## Metabolites in conditioned medium of human induced neural stem cells from control donors (negative ion mode)

Skin fibroblasts from age-matched control donors were converted directly into induced neural stem cells. The cells were grown in a defined neural medium containing B27 and N2 supplements, CHIR99021, SB-431542 and LIF, with uniformly 13C-labelled glucose as the only glucose for 24 hours. The conditioned medium was then collected and its small molecules were profiled by reversed-phase LC-MS in negative ion mode. The medium holds both what the cells released and what remained of the supplied nutrients.

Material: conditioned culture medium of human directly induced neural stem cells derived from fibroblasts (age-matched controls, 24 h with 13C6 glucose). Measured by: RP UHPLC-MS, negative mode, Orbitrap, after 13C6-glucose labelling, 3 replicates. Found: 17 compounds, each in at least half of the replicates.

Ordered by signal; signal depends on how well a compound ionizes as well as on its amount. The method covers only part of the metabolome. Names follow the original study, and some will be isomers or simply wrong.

Lactic acid; gamma-Glutamyl-gamma-aminobutyric acid; 5,6-Dihydrothymine; Docosahexaenoic acid; Arachidonic acid; Malic acid; 5-Hydroxyindoleacetic acid; 2-Oxoglutaric acid; 2-Hydroxyglutaric acid or Citramalic acid; Docosapentaenoic acid; Dihomo-gamma-linolenic acid; trans-4-Hydroxyproline; Xanthine.
Succinic acid; Sedoheptulose 1-phosphate; Guanosine; N-Acetylneuraminic acid: found in 2 of 3.

Lactic acid is the most abundant compound, as expected from proliferating cells that turn much of their glucose into lactate and export it. TCA-cycle acids such as malate, 2-oxoglutarate and succinate are also present in the medium. Long-chain polyunsaturated fatty acids such as docosahexaenoic and arachidonic acid may come from components of the medium as well as from the cells.